Glycine max LOC100809667 Uncoupling protein [C6T891]

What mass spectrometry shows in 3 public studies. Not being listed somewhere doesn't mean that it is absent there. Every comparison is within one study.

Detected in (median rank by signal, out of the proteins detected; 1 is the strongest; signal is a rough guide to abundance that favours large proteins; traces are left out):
* alternative protein food	no. 1900 of 4300 (1 study)
* radicle	no. 1700 of 3100 (1 study)
* root	no. 2400 of 5500 (1 study)